**Mus musculus Sit1 Signaling threshold-regulating transmembrane adapter 1**

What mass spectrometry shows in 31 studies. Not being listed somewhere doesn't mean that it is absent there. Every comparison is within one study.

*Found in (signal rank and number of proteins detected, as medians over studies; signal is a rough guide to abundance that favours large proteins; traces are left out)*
- induced regulatory T cells	no. 1000 of 3800 (1 study)
- CD8+ T cells	no. 2100 of 6700 (5 studies, 2100 to 4200)
- thymus	no. 2600 of 7800 (3 studies, 1600 to 5500)
- CD4+ T cells	no. 2700 of 7100 (6 studies, 1500 to 4500)
- γδT17 cells	no. 2600 of 6100 (1 study)
- T cells	no. 3800 of 6800 (2 studies, 3600 to 4000)
- Th2 cells	no. 4000 of 7100 (1 study)
- cytotoxic T cells	no. 4400 of 6800 (3 studies, 3100 to 4600)
- spleen	no. 5000 of 8800 (2 studies, 4300 to 5800)

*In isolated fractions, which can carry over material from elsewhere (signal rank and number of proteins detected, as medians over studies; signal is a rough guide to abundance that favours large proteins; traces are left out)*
- T-cell blasts, T-cell immunological synaptosomes	no. 180 of 3300 (1 study)
- T-cell blasts, exosomes	no. 200 of 3100 (1 study)
- induced regulatory T cells, cell surface	no. 190 of 2400 (1 study)
- cytotoxic T cells, extracellular vesicles	no. 170 of 1500 (1 study)

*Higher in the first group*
- leukemia with heterozygous mutant IL7R vs control pro/pre-B cells, in sorted CD45-intermediate B220-intermediate IgM-negative pro- and pre-B cell precursors from bone marrow of mice: 1.8× (n=3)

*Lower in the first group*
- CD3/CD28 activation for 24 h vs non-stimulated, empty vector, in primary CD4+ T cells from mice transduced with an empty vector: 2.1× (n=4)
- CD3/CD28 activation for 48 h vs non-stimulated, empty vector, in primary CD4+ T cells from mice transduced with an empty vector: 3.3× (n=4)
- CD3/CD28 stimulation for 48 h vs not stimulated, Foxk1 knockout, in CD8+ T cells from wild-type mice: 3.1× (n=4)
- 24 h activation with anti-CD3/CD28 vs resting, young mice, in naive CD4+ T cells purified from spleens of mice: 2.2× (n=3)
- cold (5 °C) vs thermoneutral (30 °C), 3 weeks, in subcutaneous white adipose tissue of male C57BL/6J mice: quantified only in sWAT thermoneutral (n=5)
- IL-1β and IL-23 (psoriatic) vs IL-7 alone (homeostatic), in in vitro-expanded IL-17-producing γδ T cells from mouse lymph nodes: 1.6× (n=12)

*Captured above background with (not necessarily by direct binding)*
- BTLA-OST pull-down vs untagged control pull-down, pervanadate for 30 s, in anti-Strep-tag affinity purifications from activated CD4+ effector T cells of mice: quantified only in BTLA 30 s (n=3)

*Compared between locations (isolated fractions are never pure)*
- TIS vs parental cell lysate, in Mus musculus T-cell blasts: 150× higher (n=3)
- exosomes vs parental cell lysate, in Mus musculus T-cell blasts: 180× higher (n=3)
- TIS vs parental cell lysate, in Mus musculus T-cell blasts: 360× higher (n=3)
- exosomes vs parental cell lysate, in Mus musculus T-cell blasts: 23× higher (n=3)

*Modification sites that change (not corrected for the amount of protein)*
- Y73 phosphorylation (Q8C503): TCR stimulation (120 s) vs unstimulated, in short-term expanded primary CD4+ T cells from mouse lymph nodes and spleen: 2.6× lower (n=3)